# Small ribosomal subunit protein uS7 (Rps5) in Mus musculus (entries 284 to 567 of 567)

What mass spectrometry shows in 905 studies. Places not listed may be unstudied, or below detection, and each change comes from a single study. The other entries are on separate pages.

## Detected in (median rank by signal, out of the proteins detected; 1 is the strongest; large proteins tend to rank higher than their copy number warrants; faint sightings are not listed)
- peripheral nerve  #830 of 2900 (1 study)
- epididymal white adipose tissue  #1100 of 4800 (5 studies, 380 to 1200)
- cortical projection neurons  #590 of 1400 (1 study)
- cone photoreceptors  #520 of 1100 (1 study)
- corpus callosum  #1100 of 5100 (2 studies, 770 to 1500)
- thalamus  #1500 of 8800 (1 study)
- cerebral cortex  #1100 of 4500 (15 studies, middle half 860 to 1400)
- heart left ventricle  #870 of 2900 (7 studies, 270 to 1100)
- type II pneumocytes  #660 of 1600 (1 study)
- aorta  #1000 of 4000 (4 studies, 740 to 1800)
- MIN6 cells  #1300 of 5600 (2 studies, 460 to 2100)
- colonic mucus  #660 of 1500 (1 study)
- cortico-hippocampal neurons  #1000 of 3800 (1 study)
- tendon  #920 of 3000 (2 studies, 770 to 1100)
- kidney (Mus musculus with Mouse kidney parvovirus)  #790 of 2100 (1 study)
- alveolar macrophages  #1100 of 4000 (1 study)
- saliva  #910 of 2700 (1 study)
- triceps brachii muscle  #780 of 2000 (1 study)
- forebrain  #1200 of 4700 (2 studies, 960 to 1400)
- hypothalamus  #1300 of 5000 (8 studies, middle half 1000 to 2200)
- diaphragm  #1400 of 6100 (1 study)
- full-grown oocytes  #850 of 2200 (1 study)
- embryo head  #1600 of 7400 (1 study)
- suprachiasmatic nucleus  #720 of 1500 (1 study)
- hippocampus  #1200 of 4100 (44 studies, middle half 850 to 1700)
- kidney cortex  #780 of 1800 (1 study)
- spleen T cells  #1100 of 3300 (1 study)
- heart infarct border zone  #1000 of 2900 (1 study)
- brain  #1400 of 5400 (39 studies, middle half 940 to 1800)
- aortic root  #940 of 2400 (1 study)
- cortex  #1100 of 3400 (2 studies, 890 to 1300)
- medial prefrontal cortex  #950 of 2400 (1 study)
- cerebral microvessels  #940 of 2300 (1 study)
- quadriceps muscle  #1200 of 4000 (3 studies, 630 to 2200)
- motor cortex  #900 of 2100 (1 study)
- right atrium  #1500 of 5500 (2 studies, 630 to 2400)
- 1-cell embryo  #910 of 2000 (2 studies, 570 to 1200)
- synovial fluid  #900 of 2000 (1 study)
- hematopoietic stem cells  #800 of 1500 (3 studies, 360 to 4400)
- kidney glomerulus  #1900 of 8800 (1 study)
- prefrontal cortex  #1600 of 5600 (4 studies, 1000 to 2900)
- aortic arch  #930 of 1900 (2 studies, 880 to 970)
- adult worm (Schistosoma mansoni with Mus musculus)  #770 of 1300 (1 study)
- gonadal white adipose tissue  #710 of 1000 (1 study)
- cortical cultures  #1200 of 2700 (2 studies, 270 to 2000)
- neural retina  #1800 of 6200 (2 studies, 1000 to 2600)
- nucleus accumbens  #990 of 1900 (3 studies, 900 to 1600)
- cerebrospinal fluid  #1100 of 2000 (2 studies, 800 to 1300)
- rectus femoris muscle  #1200 of 2700 (1 study)
- cochlea  #950 of 1500 (1 study)
- germinal vesicle oocytes  #1600 of 3800 (2 studies, 500 to 2600)
- 2-cell embryo  #1100 of 1800 (2 studies, 680 to 1500)
- caudate putamen  #970 of 1500 (1 study)
- blood plasma  #1300 of 2400 (1 study)
- glomeruli  #2700 of 9700 (1 study)
- hippocampal slice culture  #1200 of 1800 (1 study)
- inhibitory forebrain neurons  #1800 of 3800 (1 study)
- kidney tubules  #2400 of 6100 (2 studies, 2200 to 2600)
- mixed forebrain culture  #1800 of 3300 (1 study)
- cortical cultures (Mus musculus with Human alphaherpesvirus 1)  #2100 of 4100 (1 study)
- ventral tegmental area  #2100 of 3200 (1 study)
- lung adenocarcinoma cells  #3400 of 5500 (1 study)

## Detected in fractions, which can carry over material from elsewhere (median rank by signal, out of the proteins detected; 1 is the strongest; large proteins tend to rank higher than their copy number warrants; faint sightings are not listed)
- cortical neuron soma, soma  #91 of 5800 (1 study)
- frontal cortex, synaptosomes  #74 of 3000 (1 study)
- GT1-7 cells, light organelle pellet  #85 of 3500 (1 study)
- neocortex, 80S ribosomes  #69 of 2200 (1 study)
- cancer-associated fibroblasts, culture medium  #87 of 3400 (1 study)
- neocortex, polysomes  #69 of 2000 (1 study)
- bone marrow-derived dendritic cells, phagosomes  #75 of 2300 (1 study)
- kidney, ribosomes  #30 of 310 (1 study)
- embryonic stem cells, nucleus  #110 of 4200 (3 studies, 75 to 680)
- stem cells, chromatin  #120 of 4300 (1 study)
- bone marrow, cytoplasm  #160 of 7300 (1 study)
- brain, extracellular vesicles  #92 of 2300 (2 studies, 48 to 140)
- J774 macrophages, light membranes  #120 of 3100 (1 study)
- mesothelial cells, cytosol  #140 of 4200 (1 study)
- forebrain, ribosome-enriched fraction  #44 of 400 (1 study)
- embryonic stem cells, mitotic chromosomes  #120 of 3100 (1 study)
- small intestinal epithelial cells, cytosol  #160 of 4900 (1 study)
- embryonic stem cells, ribosome-associated proteins  #69 of 730 (1 study)
- macrophages, ribosomes  #97 of 1400 (1 study)
- brain, ribosomes  #48 of 340 (1 study)
- cytotoxic T cells, culture medium  #87 of 1000 (1 study)
- RAW264.7 osteoclast-like cells, extracellular vesicles  #67 of 610 (1 study)
- C2C12 cells, cytoplasm  #230 of 6900 (1 study)
- Engelbreth-Holm-Swarm sarcoma, extracellular matrix  #120 of 1600 (1 study)
- embryonic tissues, ribosomes  #69 of 570 (1 study)
- testis, 80S ribosomes  #110 of 1400 (1 study)
- MC3T3-E1 cells, matrix vesicles  #120 of 1600 (1 study)
- GT1-7 cells, mitochondria  #180 of 3400 (1 study)
- liver, nuclear extract  #250 of 6500 (1 study)
- pluripotent stem cells, chromatin  #240 of 5600 (1 study)
- blood plasma, extracellular vesicles  #140 of 1500 (1 study)
- embryonic stem cells, cytosol  #200 of 3300 (1 study)
- embryonic stem cells, ribosome pellet  #97 of 730 (1 study)
- C2C12 cells, nucleus  #280 of 5800 (1 study)
- hepatic stellate cells, cytosol  #220 of 3100 (1 study)
- small intestinal epithelial cells, membranes  #320 of 6400 (1 study)
- mesothelial cells, membranes  #320 of 6000 (1 study)
- AML12 cells, extracellular vesicles  #64 of 240 (1 study)
- liver, membranes  #250 of 3500 (1 study)
- C2C12 myotubes, culture medium  #150 of 1200 (1 study)
- liver, ribosomes  #73 of 280 (1 study)
- kidney, nuclear extract  #380 of 7200 (1 study)
- embryonic fibroblasts, membranes  #290 of 3700 (1 study)
- embryonic fibroblasts, chromatin gradient fraction 3  #160 of 990 (1 study)
- embryonic fibroblasts, chromatin gradient fraction 4  #220 of 1900 (1 study)
- embryonic fibroblasts, cytoplasm  #230 of 2000 (1 study)
- embryonic fibroblasts, chromatin gradient fraction 2  #220 of 1900 (1 study)
- iKras PDAC cells, RNA-bound proteins (OOPS interface)  #260 of 2200 (1 study)
- embryonic stem cells, acid-extracted histones  #190 of 1200 (1 study)
- bone marrow neutrophils, neutrophil extracellular traps  #380 of 4600 (1 study)
- bone marrow, membranes  #520 of 8500 (1 study)
- pachytene/diplotene/diakinesis spermatocytes, chromatin  #260 of 2000 (1 study)
- MIN6 cells, extracellular vesicles  #180 of 1100 (1 study)
- 9091 pancreatic cancer cells, culture medium  #300 of 2700 (1 study)
- cortical neurons, membranes  #250 of 1900 (1 study)
- iKras PDAC cells, OOPS organic phase  #300 of 2600 (1 study)
- B16-F10 cells, protein aggregates  #220 of 1400 (1 study)
- epiblast stem cells, chromatin  #380 of 4000 (1 study)
- heart left ventricle, soluble fraction  #380 of 3800 (1 study)
- T-cell blasts, exosomes  #360 of 3100 (1 study)
- E0771 LM2 cells, plasma membrane  #380 of 3300 (1 study)
- liver, cytoplasm  #540 of 6600 (1 study)
- lung, nuclear extract  #580 of 7400 (1 study)
- Neuro-2a cells, soluble fraction  #250 of 1300 (1 study)
- brown adipocytes, mitochondria  #400 of 3200 (1 study)
- retina, membranes  #360 of 2600 (2 studies, 210 to 510)
- brain endothelial cells, extracellular vesicles  #500 of 4900 (1 study)
- brain, pericentric heterochromatin  #400 of 2800 (1 study)
- cerebral cortex, cytosol  #680 of 8200 (1 study)
- liver, nucleus  #400 of 2800 (1 study)
- bone marrow neutrophils, neutrophil extracellular traps (Mus musculus with SFTS virus)  #500 of 4200 (1 study)
- RAW264.7 cells, extracellular vesicles  #240 of 930 (1 study)
- 8661 pancreatic cancer cells, culture medium  #400 of 2600 (1 study)
- inferior colliculus, synaptosome-enriched P2 fraction  #540 of 4700 (1 study)
- tail tendon, high salt/SDS extract  #270 of 1100 (1 study)
- spleen, integral membranes  #390 of 2200 (1 study)
- liver, extracellular vesicles  #310 of 1400 (1 study)
- liver, pericentric heterochromatin  #400 of 2100 (1 study)
- bone marrow c-Kit+ cells, culture medium  #280 of 1000 (1 study)
- dental epithelium, nucleus  #390 of 2000 (1 study)
- tail tendon, soluble fraction  #440 of 2600 (1 study)
- hippocampus, P2 membrane fraction  #460 of 2900 (1 study)
- embryonic stem cells, chromatin  #510 of 3400 (6 studies, 360 to 700)
- SCLC cells, extracellular vesicles  #430 of 2300 (1 study)
- brain, nucleus  #510 of 3100 (1 study)
- prostate dorsolateral lobe, extracellular matrix  #320 of 1200 (1 study)
- leptotene/zygotene spermatocytes, chromatin  #380 of 1700 (1 study)
- splenic dendritic cells, intracellular compartment  #360 of 1500 (1 study)
- RAW264.7 cells, phagosomes  #520 of 2800 (1 study)
- bone marrow-derived macrophages, culture medium  #350 of 1200 (1 study)
- hepatocytes, culture medium  #370 of 1400 (1 study)
- MH-S cells, extracellular vesicles  #660 of 4300 (1 study)
- embryonic stem cells, nuclear extract  #580 of 3200 (2 studies, 560 to 600)
- hippocampus, cytosol  #900 of 7800 (1 study)
- pancreas, soluble fraction  #650 of 4000 (1 study)
- induced regulatory T cells, cell surface  #500 of 2400 (1 study)
- MC38 cells, culture medium  #440 of 1800 (1 study)
- cultured cancer cell lines, extracellular vesicles  #400 of 1400 (1 study)
- hepatic stellate cells, membranes  #670 of 3900 (1 study)
- gonadal white adipocytes, culture medium  #930 of 6900 (1 study)
- liver, mitochondria  #530 of 2200 (3 studies, 340 to 540)
- T-cell blasts, T-cell immunological synaptosomes  #650 of 3300 (1 study)
- adipocytes, extracellular vesicles  #480 of 1800 (1 study)
- skeletal muscle, insoluble fraction  #500 of 1800 (1 study)
- heart, membranes  #740 of 3800 (2 studies, 490 to 980)
- early differentiated embryonic stem cells, chromatin  #800 of 4200 (1 study)
- retina photoreceptor segments, photoreceptor segments  #700 of 3000 (1 study)
- spinal cord, insoluble fraction  #820 of 3800 (1 study)
- brain endothelial cells, culture medium  #600 of 2000 (1 study)
- primary hepatocytes, culture medium  #750 of 2900 (1 study)
- brain, mitochondria  #690 of 2400 (1 study)
- intestinal organoids, mitochondria  #740 of 2700 (1 study)
- astrocytes, culture medium  #860 of 3400 (1 study)
- cerebral cortex, synaptosomes  #1400 of 8100 (1 study)
- primary myoblasts, cytoplasm  #1000 of 3800 (1 study)
- lung, extracellular vesicles  #1000 of 3600 (1 study)
- hippocampus, synaptosomes  #1200 of 5000 (3 studies, 710 to 1400)
- brown adipose tissue, mitochondria  #1300 of 4300 (1 study)
- striatum, synaptosomes  #2100 of 7800 (1 study)

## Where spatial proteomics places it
- ribosome  kidney, liver, tibialis anterior muscle

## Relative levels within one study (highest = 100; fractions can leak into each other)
- blastocyst 100, morula 58, germinal vesicle oocytes 23, 1-cell embryo 17, down to 4-cell embryo 10
- liver 100, kidney 51, brain 37
- thymus 100, spleen 76, lung 40, kidney 14
- blastocyst 100, morula 70, 8-cell embryo 38, MII oocytes 30, down to late 2-cell embryo 21
- BV-2 cells 100, microglia 62, cultured microglia 44
- liver 100, kidney 59, brain 41
- bone marrow 100, spleen 98, stomach 31, lung 27, down to gonadal adipose tissue 9
- dorsal root ganglion 100, paw skin 75, sciatic nerve 31, dorsal spinal cord 29
- fractions of neural stem cells: cytosol 100, whole 58, nucleus 41
- fractions of 4T1 cells: 2800 g pellet 100, small extracellular vesicles 41, large extracellular vesicles 39, blebbisomes 8, down to motile vesicles 1

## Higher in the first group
- 8-cell embryo vs 4-cell embryo [mouse oocytes and preimplantation embryos]: 1.6-fold (n=3)
- high-fat diet vs normal chow diet [aorta arch of adult male Ldlr-/- mice]: 1.5-fold (n=5)
- LPS + IL-4 stimulation vs naive [primary B cells from mouse lymph nodes, activated in culture]: 2.1-fold (n=3)
- activated vs naive [primary B cells from mouse lymph nodes]: 2.7-fold (n=3)
- LPS and IL-4 (24 h) vs naive [CD19+ B cells sorted from lymph nodes of adult C57BL/6 mice]: 2.1-fold (n=3)
- anti-CD40 (40 h) vs naive [B cells purified from lymph nodes of adult C57BL/6 mice]: 1.5-fold (n=3)
- anti-CD40 + IL-4 (40 h) vs naive [B cells purified from lymph nodes of adult C57BL/6 mice]: 1.9-fold (n=3)
- anti-IgM (40 h) vs naive [B cells purified from lymph nodes of adult C57BL/6 mice]: 2.4-fold (n=3)
- anti-IgM + anti-CD40 (40 h) vs naive [B cells purified from lymph nodes of adult C57BL/6 mice]: 2.4-fold (n=3); this study has 2 more such comparisons
- blastocyst vs full-grown oocyte [blastocysts from C57BL/6J female x PWK/PhJ male mice, cultured in vitro from 8-cell embryos vs full-grown oocytes of C57BL/6J female mice]: 4.2-fold (n=2)
- Candida albicans infection (5 days) vs PBS injection [flow-sorted bone marrow neutrophils of adult mice]: 1.6-fold (n=3)
- 24 h anti-CD3/CD28 activation vs resting, wild type [naive CD4 T cells sorted from lymph nodes of mice]: 1.7-fold (n=3)
- wild-type C. rodentium-attached cells (6 dpi) vs uninfected [EpCAM+ colonic epithelial cells sorted from distal colon of C57BL/6 mice]: 1.3-fold (n=3)
- C. rodentium-attached vs non-attached cells, wild-type infection at 6 dpi [EpCAM+ colonic epithelial cells sorted from distal colon of C57BL/6 mice]: 1.5-fold (n=3)
- lysolecithin lesion at 7 dpi vs no injection [corpus callosum of mice]: 1.5-fold (n=4)
- RAPIDASH eluate vs sucrose cushion pellet [ribosome-associated proteins enriched by RAPIDASH from mouse E14 embryonic stem cells vs ribosome-containing sucrose cushion pellet from mouse E14 embryonic stem cells]: 1.5-fold (n=3)
- 8 weeks high-fat diet vs 8 weeks regular chow [epididymal visceral white adipose tissue of mice]: 1.7-fold (n=5)
- 4 weeks high-fat diet then 4 weeks chow vs 8 weeks regular chow [epididymal visceral white adipose tissue of mice]: 1.6-fold (n=5)
- medium from Atg7 knockout adipocytes vs medium from wild type adipocytes, both on high-fat diet [medium conditioned for 24 h by gonadal white adipose tissue adipocytes from high-fat-diet-fed mice]: 1.7-fold (n=4)
- Pam3CSK4 (100 ng/mL, 6 h) vs untreated [immortalized bone-marrow-derived macrophages from mice]: 2.1-fold (n=3)
- transfected Kdo2-lipid A (1 ng/mL, 24 h) vs untreated [immortalized bone-marrow-derived macrophages from mice]: 1.6-fold (n=3)
- Pam3CSK4 priming then transfected Kdo2-lipid A vs untreated [immortalized bone-marrow-derived macrophages from mice]: 1.8-fold (n=3)
- Pam3CSK4 priming then transfected lipid IVa vs untreated [immortalized bone-marrow-derived macrophages from mice]: 1.7-fold (n=3)
- LPS (6 h) vs untreated, in MARCKS knockout cells [immortalized mouse macrophages with CRISPR MARCKS knockout]: 1.6-fold (n=3)
- wild-type Citrobacter rodentium infection vs uninfected [intestinal epithelial cells isolated from the colon of mice]: 1.4-fold (n=2)
- MYC-driven hepatocellular carcinoma (MYC on) vs normal liver (MYC off) [liver of LAP-tTA/tetO-MYC mice]: 4.8-fold (n=9)
- morula vs 8-cell embryo [mouse oocytes and pre-implantation embryos, zona pellucida removed]: 4.1-fold (n=2)
- morula vs 8-cell embryo [mouse oocytes and preimplantation embryos]: 1.8-fold (n=3)
- 24 h activation with anti-CD3/CD28 vs resting, young mice [naive CD4+ T cells purified from spleens of mice]: 1.6-fold (n=3)
- valinomycin vs vehicle [mouse NIH-3T3 fibroblasts]: 1.8-fold (n=3)
- activated (CD11a-positive) vs control (CD11a-negative) CD4+ T cells, in P2rx7 knockout mice [flow-sorted splenic CD4+ T cells from Plasmodium chabaudi-infected mice at day 6 of infection]: 1.6-fold (n=3)

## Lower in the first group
- low-quality vs standard-quality feeder layer, medium at 6 h [conditioned medium of lethally irradiated mouse 3T3-J2 fibroblast feeder cells]: 2.4-fold (n=3)
- trametinib plus nintedanib (3 days) vs untreated [secreted proteins in concentrated culture supernatant of mouse 9091 pancreatic cancer cells]: 2.1-fold (n=3)
- trametinib plus nintedanib (7 days) vs untreated [secreted proteins in concentrated culture supernatant of mouse 9091 pancreatic cancer cells]: 2.3-fold (n=3)
- MYCi361 vs untreated, both activated [primary B cells from mouse lymph nodes]: 1.6-fold (n=3)
- M1 polarisation vs M0, wild-type macrophages [conditioned medium (secretome) of cultured wild-type mouse bone marrow-derived macrophages]: 1.6-fold (n=4)
- 4 weeks vs 1 week of age [brain of C57BL/6J mice]: 1.5-fold (n=9)
- PD184352 (2 uM) vs no inhibitor, both GP33-stimulated for 24 h [CD8 T cells sorted from lymph nodes of P14 TCR-transgenic mice after in vitro peptide stimulation]: 1.8-fold (n=3)
- CYLD-deficient vs wild-type, day 3 of reprogramming [mouse embryonic fibroblasts and early iPSC colonies during reprogramming with Yamanaka factors]: 1.6-fold (n=3)
- 2i + LIF medium vs serum + LIF medium [chromatin purified by SPACE from 46C mouse embryonic stem cells]: 1.7-fold (n=2)
- mTOR inhibitor (48 h) vs untreated [mouse E14 embryonic stem cells]: 1.6-fold (n=3)
- 50 nM rapamycin (40 h) vs DMSO in Elp3 knockout cells [mouse EPP2 pancreatic cancer cells with doxycycline-induced Cas9]: 1.5-fold (n=5)
- day 4 neutrophils vs day 0 progenitors, control cells [neutrophils differentiated from mouse Hoxb8 cells for 4 days vs mouse Hoxb8 cell-derived progenitors, before differentiation]: 2.6-fold (n=3)
- CDAHFD vs regular chow [liver of mice]: 1.7-fold (n=6)
- lorlatinib vs DMSO [mouse lung tumor-derived cells expressing Eml4-Alk variant 3]: 1.8-fold (n=4)
- day 21 vs day 7 of osteogenic differentiation [matrix vesicles isolated from extracellular matrix of MC3T3-E1 mouse osteoblast cultures]: 1.8-fold (n=3)
- 14-week-old vs 4-week-old females [sciatic nerve of C57BL/6J mice]: 1.5-fold (n=3)
- p300/CBP double knockout (day 5) vs wild type [tibialis anterior skeletal muscle of adult mice]: 1.3-fold (n=3)
- C26 cancer cachexia vs saline-injected control [myofibrillar fraction of gastrocnemius muscle of male CD2F1 mice]: quantified only in Control (n=6)

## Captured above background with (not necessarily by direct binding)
- FUS pull-down vs control pull-down [affinity pull-downs from cultured mouse cells]: 13-fold (n=4)
- AMPK-alpha pull-down vs normal IgG pull-down, after sham injury [immunoprecipitates from lysed sciatic dorsal root ganglia of adult mice]: 2.2-fold (n=2)
- Klf2 pull-down vs control pull-down [nuclear extracts of mouse embryonic stem cells incubated with beads]: 3.3-fold (n=2, technical repeats)
- anti-RNAPII pull-down vs IgG control, auxin-treated cells (8 h) [immunoprecipitates from mouse DPY30-mAID embryonic stem cells]: 2.6-fold (n=3)
- Smarca5-FLAG pull-down vs untagged wild-type control pull-down [anti-FLAG pull-downs from nuclear lysates of mouse embryonic stem cells]: quantified only in Smarca5-FLAG (n=3)
- ADNP-Avi-3xFLAG pull-down vs untagged control [streptavidin pull-downs from mouse embryonic stem cells]: 5.9-fold (n=3)
- KLF5 antibody pull-down vs IgG control [anti-KLF5 and control IgG immunoprecipitations from mouse E14 embryonic stem cells]: 4.3-fold (n=3)
- HA ribosome pull-down vs control without HA, sham surgery [TRAP eluates from hearts of RiboTag mice]: 34-fold (n=4)
- HA ribosome pull-down vs control without HA, after transverse aortic constriction [TRAP eluates from hearts of RiboTag mice]: 82-fold (n=4)
- anti-α1 IP vs anti-Gria2/3 control IP [immunoprecipitates from mouse hippocampus extract]: 2.8-fold (n=4)
- GST-Zfp697 pull-down vs GST alone [GST pull-downs from nuclear extracts of livers of adult male C57BL/6N mice]: 3.8-fold (n=3)
- 5' cap0 ssRNA vs 5' hydroxyl ssRNA [nucleic acid affinity pull-downs from lysates of mouse RAW 264.7 macrophages]: 4.5-fold (n=4)
- 5' cap0 dsRNA vs 5' hydroxyl dsRNA [nucleic acid affinity pull-downs from lysates of mouse RAW 264.7 macrophages]: 12-fold (n=4)
- p3xFlag-HMGB1 pull-down vs non-tagged HMGB1 control, both LPS-treated [anti-FLAG pull-downs from culture supernatant of mouse SIM-A9 microglial cells with doxycycline-induced HMGB1 expression]: 2.1-fold (n=3)
- Anxa1-Cre APEX2 pull-down vs Cre-negative control, Lrrk2 G2019S vehicle [streptavidin pull-downs of APEX2-biotinylated proteins from the substantia nigra pars compacta of adult mice with Anxa1-Cre-targeted dopamine neurons]: 5.9-fold (n=3)
- KLF5 antibody pull-down vs IgG control [anti-KLF5 and control IgG immunoprecipitations from mouse trophoblast stem cells]: 6.7-fold (n=3)

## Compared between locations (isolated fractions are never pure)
- MoVes vs small EVs [extracellular vesicles from mouse 4T1 breast cancer cells]: 42-fold lower (n=3)
- MoVes vs large EVs [extracellular vesicles from mouse 4T1 breast cancer cells]: 53-fold lower (n=3)
- brain capillary fraction vs whole brain lysate [Mus musculus]: 1.7-fold higher (n=4)
- isolated brain endothelial cells vs full brain tissue [Mus musculus]: 2-fold higher (n=4)
- GFP-positive interneurons vs GFP-negative cells, both from sham mice [Mus musculus]: 1.7-fold lower (n=6)
- dorsal spinal cord vs dorsal root ganglia [Mus musculus]: 3.3-fold lower (n=6)
- heart vs skeletal muscle [Mus musculus]: 2.2-fold lower (n=4)
- villi vs crypts, both pair-fed [Mus musculus]: 1.8-fold lower (n=7)
- kidney vs brain [Mus musculus]: 1.4-fold higher (n=2)
- kidney vs liver, ZT4 [Mus musculus nuclear extract]: 1.7-fold lower (n=3)
- kidney vs liver, ZT7 [Mus musculus nuclear extract]: 2.1-fold lower (n=3)
- kidney vs liver, ZT10 [Mus musculus nuclear extract]: 2.6-fold lower (n=3)
- Lgr5-high cells vs Lgr5-low cells [Mus musculus]: 1.8-fold higher (n=12)
- liver vs brain [Mus musculus]: 2.7-fold higher (n=2)
- liver vs brain [Mus musculus]: 2.4-fold higher (n=2)
- lung vs kidney [Mus musculus]: 2.4-fold higher (n=3)
- lung vs liver, ZT7 [Mus musculus nuclear extract]: 3.4-fold lower (n=3)
- lung vs liver, ZT10 [Mus musculus nuclear extract]: 2.8-fold lower (n=3)
- nucleus vs cytosol [mouse neural stem cells]: 2.5-fold lower (n=4)
- preCFU-E vs preMegE, both wild type [Mus musculus]: 1.5-fold higher (n=3)
- outer nuclear layer vs photoreceptor segments, in control mice [Mus musculus]: 2.8-fold lower (n=6)
- epithelial cell-enriched fraction vs whole jejunum tissue [Mus musculus]: 1.7-fold lower (n=9)
- TIS vs parental cell lysate [Mus musculus T-cell blasts]: 4.2-fold lower (n=3)
- exosomes vs parental cell lysate [Mus musculus T-cell blasts]: 1.9-fold lower (n=3)

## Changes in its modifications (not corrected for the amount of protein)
- S142 phosphorylation (P97461): 32 °C vs 37 °C, both in 350 mOsm/l medium [quiescent primary lung fibroblasts from mice, grown to confluence in culture]: 2.1-fold lower (n=2)
- S52 phosphorylation (P97461): 32 °C vs 37 °C, both in 350 mOsm/l medium [quiescent primary lung fibroblasts from mice, grown to confluence in culture]: 2.2-fold lower (n=2)
- S75 phosphorylation (P97461): wild-type ULK1 vs kinase-dead ULK1 [mouse embryonic fibroblast lysate immobilized on beads, on-bead in vitro kinase assay]: 29-fold higher (n=3)